## TRAF2, TNF receptor-associated factor 2 in Homo sapiens (entries 1 to 236 of 473)

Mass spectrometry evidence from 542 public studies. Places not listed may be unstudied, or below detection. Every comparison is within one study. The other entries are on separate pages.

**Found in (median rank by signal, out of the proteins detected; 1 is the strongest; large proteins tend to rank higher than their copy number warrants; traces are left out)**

* oocytes [no. 260 of 1900 (1 study)]
* germinal vesicle oocytes [no. 640 of 6000 (1 study)]
* 2-cell embryo [no. 930 of 6100 (1 study)]
* soleus muscle [no. 1200 of 5800 (1 study)]
* RC-K8 cells [no. 1500 of 7800 (1 study)]
* JJN-3 cells [no. 1500 of 8400 (1 study)]
* AsPC-1 cells [no. 1500 of 6700 (1 study)]
* Ishikawa cells [no. 1500 of 6800 (1 study)]
* OCI-Ly1 cells [no. 1700 of 7900 (1 study)]
* A549 cells (Homo sapiens with Severe acute respiratory syndrome coronavirus 2) [no. 1600 of 6000 (2 studies, 1500 to 1600)]
* HEK293A cells [no. 1400 of 4400 (1 study)]
* Panc 10.05 cells [no. 1600 of 5500 (1 study)]
* mammary xenograft tumor (Homo sapiens with Mus musculus) [no. 2000 of 8100 (1 study)]
* HPAC cells [no. 1800 of 6100 (1 study)]
* Hs 578T cells [no. 1700 of 5500 (1 study)]
* A549-hACE2 cells (Homo sapiens with Severe acute respiratory syndrome coronavirus 2) [no. 1900 of 6700 (1 study)]
* blood [no. 1300 of 3400 (1 study)]
* NCI-H1568 cells [no. 2000 of 7200 (1 study)]
* mammary epithelial and breast cancer cell lines [no. 1500 of 4300 (1 study)]
* A-498 cells [no. 2000 of 7400 (1 study)]
* MOLT-4 cells [no. 1800 of 5600 (2 studies, 1200 to 2400)]
* OCI-AML3 cells [no. 1600 of 4100 (3 studies, 1100 to 3000)]
* A549 cells (Homo sapiens with Simian adenovirus Y25 with Severe acute respiratory syndrome coronavirus 2) [no. 2000 of 6400 (1 study)]
* A549-hACE2 cells [no. 2100 of 6700 (1 study)]
* RKO cells [no. 1900 of 5600 (8 studies, middle half 1500 to 2200)]
* OECM-1 cells [no. 2100 of 6700 (1 study)]
* glioma stem cells [no. 2400 of 8500 (2 studies, 1500 to 3200)]
* colorectal cancer organoids [no. 2100 of 6200 (1 study)]
* NCI-H660 cells [no. 2500 of 9500 (1 study)]
* DU145 cells [no. 2100 of 6200 (2 studies, 1600 to 2500)]
* AC16 cells (Homo sapiens with Severe acute respiratory syndrome coronavirus 2) [no. 1700 of 4400 (1 study)]
* luminal progenitor cells [no. 2100 of 5800 (1 study)]
* NCI-H929 cells [no. 2500 of 8500 (1 study)]
* telencephalic organoids [no. 2100 of 5900 (1 study)]
* osteosarcoma cells [no. 2300 of 7100 (1 study)]
* GP2d cells [no. 2200 of 6200 (1 study)]
* prostate tumor orthograft (Homo sapiens with Mus musculus) [no. 1500 of 3000 (1 study)]
* HUVEC-CS cells [no. 2100 of 5900 (1 study)]
* LNCaP AI cells [no. 2300 of 6700 (1 study)]
* midbrain organoids [no. 2200 of 6300 (1 study)]
* MCF7 and T47D cells [no. 2400 of 7400 (1 study)]
* Merkel cell carcinoma xenograft tumor (Homo sapiens with Mus musculus) [no. 2900 of 11000 (1 study)]
* GAMG cells [no. 2300 of 7000 (2 studies, 2200 to 2400)]
* A549-ACE2 cells (Homo sapiens with Severe acute respiratory syndrome-related coronavirus) [no. 2100 of 5700 (1 study)]
* glioblastoma cells [no. 2700 of 8700 (2 studies, 2600 to 2700)]
* giant cell tumor of bone cells [no. 2400 of 7000 (1 study)]
* SEM cells [no. 2600 of 8100 (1 study)]
* HT-29 cells [no. 2600 of 8300 (4 studies, 1600 to 4600)]
* skin-derived mast cells [no. 1900 of 4100 (1 study)]
* KBM-7 cells [no. 2500 of 7500 (1 study)]
* bladder cancer cell lines [no. 2000 of 4900 (1 study)]
* ovarian clear cell carcinoma cells [no. 2300 of 6100 (1 study)]
* cervical squamous cell carcinoma cells [no. 2300 of 6300 (1 study)]
* 1321N1 cells [no. 3100 of 11000 (1 study)]
* QBI-293 cells [no. 2500 of 7000 (1 study)]
* SK-BR-3 cells [no. 2300 of 5600 (1 study)]
* induced pluripotent stem cells [no. 2700 of 7800 (11 studies, middle half 2600 to 4100)]
* MDA-MB-231-LM2 cells [no. 2300 of 5600 (1 study)]
* BLM cells [no. 2700 of 7700 (1 study)]
* A549-ACE2 cells (Homo sapiens with Severe acute respiratory syndrome coronavirus 2) [no. 2300 of 5700 (3 studies, 2100 to 3100)]
* SNU-423 cells [no. 2500 of 6600 (1 study)]
* low-grade serous ovarian cancer cells [no. 1800 of 3400 (1 study)]
* NALM-6 cells [no. 2800 of 8100 (1 study)]
* mesangial cells [no. 2600 of 6800 (1 study)]
* UM-UC-3 cells [no. 2200 of 5200 (1 study)]
* SK-MEL-28 cells [no. 3300 of 11000 (1 study)]
* KM12 cells [no. 2300 of 5500 (2 studies, 1800 to 2900)]
* blastocyst [no. 2400 of 5800 (1 study)]
* SNU-C5 cells (Homo sapiens with Escherichia coli) [no. 3000 of 9100 (1 study)]
* lentoid bodies [no. 2900 of 8700 (1 study)]
* UT-7 cells [no. 2400 of 5900 (1 study)]
* PSN1 cells [no. 3000 of 8900 (1 study)]
* Hep3B2.1-7 cells [no. 2600 of 6600 (1 study)]
* LM2 cells [no. 2700 of 7400 (1 study)]
* RPE-1 cells [no. 2100 of 4600 (1 study)]
* LS174T cells [no. 2500 of 6000 (1 study)]
* hESC-derived organoids [no. 2700 of 7200 (1 study)]
* UMRC-2 cells [no. 1600 of 2400 (1 study)]
* iPSC-derived neuronal cells [no. 2800 of 7600 (1 study)]
* neural stem cells [no. 2900 of 8400 (2 studies)]
* HEK293 cells [no. 2700 of 7100 (29 studies, middle half 2500 to 3700)]
* LS180 cells [no. 3300 of 11000 (1 study)]
* ML-2 cells [no. 2400 of 5800 (1 study)]
* triple-negative breast cancer cells [no. 1500 of 2300 (1 study)]
* SNU-C5 cells [no. 2900 of 8000 (1 study)]
* T-ALL cells [no. 2800 of 7500 (1 study)]
* HL-60 cells [no. 2400 of 5500 (4 studies, 2100 to 2800)]
* SK-N-BE(2) cells [no. 2900 of 7600 (1 study)]
* cancer-associated fibroblasts [no. 2600 of 6400 (1 study)]
* A549 cells (Homo sapiens with Influenza A virus) [no. 3000 of 8600 (3 studies, 2600 to 3300)]
* H9 embryonic stem cells [no. 2200 of 4600 (1 study)]
* embryoid bodies [no. 2800 of 7200 (1 study)]
* blood platelets [no. 2100 of 4100 (1 study)]
* SiHa cells (Homo sapiens with Human papillomavirus type 16) [no. 2100 of 3900 (1 study)]
* bone marrow mesenchymal stem cells [no. 2800 of 7100 (1 study)]
* BT-474 cells [no. 2600 of 5800 (4 studies, 1900 to 2900)]
* iPSC-derived dopaminergic neurons [no. 3100 of 8800 (1 study)]
* MelJuSo cells [no. 2700 of 6700 (1 study)]
* MCF-7 cells [no. 2700 of 6400 (18 studies, middle half 2100 to 3500)]
* SCaBER cells [no. 2500 of 5400 (1 study)]
* GSC456 glioblastoma stem cells [no. 2800 of 7000 (1 study)]
* HMC3 cells [no. 3100 of 8200 (1 study)]
* SW480 cells [no. 3000 of 7900 (5 studies, 2100 to 4400)]
* LS1034 cells [no. 3000 of 7900 (1 study)]
* nasal mucosa [no. 2200 of 4000 (1 study)]
* K562 cells [no. 2700 of 6200 (19 studies, middle half 2200 to 2800)]
* H4 neuroglioma cells [no. 2000 of 3500 (1 study)]
* mature monocyte-derived dendritic cells (Homo sapiens with human herpesvirus 1) [no. 2100 of 3800 (1 study)]
* T47D cells [no. 2500 of 5200 (6 studies, 1200 to 3300)]
* MCF7-TR cells [no. 1900 of 3100 (1 study)]
* SW1990 cells [no. 2900 of 7000 (1 study)]
* Ewing sarcoma cells [no. 2900 of 7300 (1 study)]
* A549-ACE2 cells [no. 2600 of 5700 (3 studies, 2300 to 3100)]
* urothelial cells (Homo sapiens with BK polyomavirus) [no. 3000 of 7500 (1 study)]
* SK-MEL-147 cells [no. 3100 of 8000 (1 study)]
* cultured breast cell line [no. 2900 of 6900 (1 study)]
* HFFF-TERT fibroblasts [no. 2900 of 6900 (2 studies, 2600 to 3200)]
* renal proximal tubular epithelial cells (Homo sapiens with BK polyomavirus) [no. 3000 of 7500 (1 study)]
* kidney tubular epithelial cells [no. 3400 of 9200 (1 study)]
* SK-MEL-2 cells [no. 2900 of 6600 (1 study)]
* HFFF-TERT fibroblasts (Homo sapiens with Vaccinia virus) [no. 2900 of 6900 (2 studies, 2700 to 3200)]
* U-87 MG cells [no. 3000 of 7400 (1 study)]
* NCI-H1975 cells [no. 3200 of 7900 (1 study)]
* urothelial cells [no. 3100 of 7500 (1 study)]
* MM.1S cells [no. 2700 of 5900 (7 studies, 1900 to 3300)]
* MEL202 R625G-DEG cells [no. 3200 of 7900 (1 study)]
* DAOY cells [no. 2700 of 5900 (2 studies, 2500 to 3000)]
* BT-20 cells [no. 3200 of 8100 (1 study)]
* THP-1 macrophages (Homo sapiens with Vaccinia virus) [no. 3000 of 7200 (1 study)]
* renal proximal tubular epithelial cells [no. 3100 of 7500 (1 study)]
* HEK293 Flp-In cells [no. 3300 of 8400 (1 study)]
* osteoblasts [no. 3000 of 7100 (1 study)]
* T24 cells [no. 3200 of 7700 (2 studies, 2400 to 3900)]
* EBC-1 cells [no. 3100 of 7100 (1 study)]
* AC16 cells [no. 2900 of 6500 (2 studies, 2700 to 3200)]
* Ramos cells [no. 3000 of 6700 (2 studies, 2600 to 3500)]
* A549 cells [no. 3000 of 6700 (22 studies, middle half 2000 to 3700)]
* MDA-MB-231 cells [no. 2800 of 5900 (17 studies, middle half 2600 to 3100)]
* IMR-90 cells [no. 3200 of 7500 (1 study)]
* transplanted colon organoids [no. 2500 of 4700 (1 study)]
* RS4;11 cells [no. 2800 of 5800 (1 study)]
* cancer cell lines [no. 3100 of 6900 (2 studies, 2000 to 4200)]
* LNCaP cells [no. 3200 of 7400 (2 studies, 2600 to 3900)]
* NB1 cells [no. 3400 of 8300 (2 studies, 2800 to 4000)]
* BT-549 cells [no. 3100 of 7000 (3 studies, 2500 to 3500)]
* HMy2.C1R cells [no. 3300 of 7700 (1 study)]
* A549 cells (Homo sapiens with Human adenovirus C serotype 5) [no. 2800 of 5600 (1 study)]
* Kasumi-1 cells [no. 2500 of 4500 (3 studies, 1800 to 3100)]
* melanoma [no. 3200 of 7400 (2 studies, 3200 to 3300)]
* Capan-2 cells [no. 2600 of 4900 (1 study)]
* DLD-1 cells [no. 3600 of 8900 (3 studies, 2900 to 3800)]
* PNT1A cells [no. 2800 of 5300 (1 study)]
* H460 cells [no. 3100 of 6500 (1 study)]
* SIG-M5 cells [no. 2900 of 5800 (1 study)]
* VCaP cells [no. 3200 of 7100 (1 study)]
* MOLM-13 cells [no. 2900 of 5800 (3 studies, 1800 to 3200)]
* blood neutrophils [no. 2500 of 4300 (3 studies, 1900 to 3000)]
* MFM223 and MDA-MB-231 cells [no. 3200 of 6900 (1 study)]
* BE(2)-C cells [no. 2800 of 5400 (2 studies, 1800 to 3900)]
* A431 cells [no. 3400 of 7900 (1 study)]
* MDA-MB-468 cells [no. 3200 of 6700 (3 studies, 2400 to 4300)]
* 22Rv1 cells [no. 3200 of 6700 (3 studies, 3000 to 4400)]
* HCT116 cells [no. 3300 of 7300 (12 studies, middle half 3100 to 3800)]
* hTERT RPE-1 cells [no. 3400 of 7800 (2 studies, 2900 to 3900)]
* SaOS-2 cells [no. 3200 of 7000 (1 study)]
* K029A cells [no. 3200 of 6600 (1 study)]
* pancreatic neuroendocrine neoplasm [no. 3200 of 7000 (1 study)]
* embryonic stem cells [no. 3300 of 7200 (5 studies, 2300 to 4200)]
* pancreatic stellate cells [no. 2500 of 4200 (1 study)]
* THP-1 macrophages [no. 3100 of 6300 (2 studies, 3000 to 3200)]
* SH-SY5Y cells [no. 3400 of 7500 (11 studies, middle half 2900 to 4000)]
* HFFF2 cells (Homo sapiens with Human betaherpesvirus 5) [no. 3200 of 6800 (1 study)]
* iPSC-derived midbrain progenitor cells [no. 3200 of 6700 (1 study)]
* AML cells [no. 3000 of 6000 (3 studies, 1400 to 4300)]
* iPSC-derived microglia [no. 3200 of 6700 (2 studies, 2700 to 3800)]
* THP-1 cells (Homo sapiens with Semliki Forest virus) [no. 2800 of 4900 (1 study)]
* KM12L4a cells [no. 3000 of 5600 (1 study)]
* OVCAR-8 cells [no. 3100 of 6300 (2 studies, 2300 to 4000)]
* RPMI-8226 cells [no. 3100 of 6200 (2 studies, 3000 to 3200)]
* intestinal organoid monolayers (Homo sapiens with microbial community) [no. 3100 of 6300 (1 study)]
* HPAF-II cells [no. 2800 of 4900 (1 study)]
* SET-2 cells [no. 3000 of 5900 (1 study)]
* iPSC-derived neural cells [no. 3600 of 8300 (1 study)]
* HPNE cells [no. 2800 of 4900 (1 study)]
* TEX cells [no. 3300 of 6800 (1 study)]
* prostate cancer organoids [no. 3300 of 7100 (1 study)]
* HaCaT cells [no. 3600 of 8400 (3 studies, 2500 to 3700)]
* pancreas [no. 3100 of 6200 (1 study)]
* fibroblasts (Homo sapiens with human cytomegalovirus) [no. 3200 of 6600 (1 study)]
* KG-1a cells [no. 3100 of 6000 (1 study)]
* colon mucosa [no. 2800 of 4900 (1 study)]
* pancreatic duct-like organoids [no. 2800 of 5000 (2 studies, 2700 to 3000)]
* NB4 cells [no. 3100 of 6000 (1 study)]
* KG-1 cells [no. 3100 of 6000 (1 study)]
* LX-2 cells [no. 3400 of 7300 (2 studies, 3400 to 3500)]
* trophectoderm-like cells [no. 3700 of 8600 (1 study)]
* EOL-1 cells [no. 3100 of 5900 (1 study)]
* U2OS cells [no. 3300 of 6700 (12 studies, middle half 2600 to 3500)]
* JeKo-1 cells [no. 3000 of 5500 (1 study)]
* PLB-985 cells [no. 3100 of 5900 (1 study)]
* VL-17A cells [no. 3200 of 6100 (1 study)]
* HT-1080 cells [no. 3700 of 8500 (2 studies, 3400 to 4100)]
* OCI-AML2 cells [no. 3200 of 6100 (1 study)]
* HEK293T cells [no. 3400 of 7000 (22 studies, middle half 2600 to 3900)]
* organotypic epidermis [no. 3300 of 6700 (1 study)]
* Huh7 cells (Homo sapiens with Severe acute respiratory syndrome coronavirus 2) [no. 3100 of 5900 (2 studies, 1500 to 4800)]
* CHME3 cells [no. 2500 of 3800 (1 study)]
* Mono-Mac-6 cells [no. 3200 of 6000 (1 study)]
* MV4-11 cells [no. 3400 of 6700 (5 studies, 1500 to 4000)]
* Caco-2 cells [no. 3200 of 6000 (4 studies, 2700 to 4000)]
* synovial membrane [no. 3400 of 7000 (1 study)]
* H441 cells [no. 3600 of 7700 (2 studies, 3600 to 3700)]
* iPSC-derived astrocytes [no. 3500 of 6900 (2 studies, 3100 to 3800)]
* HCC1937 cells [no. 2700 of 4100 (1 study)]
* iPSC-derived myoblasts [no. 3200 of 5700 (1 study)]
* A375 cells [no. 3500 of 7100 (6 studies, 3100 to 5200)]
* Caco-2 cells (Homo sapiens with Severe acute respiratory syndrome coronavirus 2) [no. 3000 of 5100 (4 studies, 2600 to 4000)]
* dermal fibroblasts [no. 3600 of 7500 (2 studies, 3200 to 4100)]
* mesenchymal stem cells [no. 3500 of 6900 (2 studies, 3100 to 3900)]
* LP-1 cells [no. 3800 of 8100 (1 study)]
* iPSC-derived macrophages [no. 4000 of 9100 (1 study)]
* NCI-H2030 cells [no. 3800 of 7900 (1 study)]
* skin tumor [no. 3400 of 6500 (1 study)]
* sperm [no. 3000 of 5000 (3 studies, 2400 to 3100)]
* LM3 cells [no. 3100 of 5300 (1 study)]
* Huh7 cells [no. 3800 of 7900 (6 studies, 2200 to 4700)]
* colon goblet cells [no. 3500 of 6800 (1 study)]
* HEL cells [no. 3200 of 5500 (1 study)]
* iPSC-derived cardiomyocyte differentiation culture [no. 2800 of 4400 (1 study)]
* THP-1 cells [no. 3300 of 6000 (11 studies, middle half 1800 to 3600)]
* Panc-1 cells [no. 3500 of 6600 (5 studies, 2200 to 3800)]
* MM6 cells [no. 3300 of 5900 (1 study)]
* skin fibroblasts [no. 3700 of 7300 (2 studies, 3400 to 3900)]
* SK-N-SH cells (Homo sapiens with Severe acute respiratory syndrome coronavirus 2) [no. 2900 of 4600 (1 study)]
* KM12SM cells [no. 3500 of 6700 (1 study)]
* fibroblasts (Homo sapiens with Murine respirovirus) [no. 3700 of 7300 (1 study)]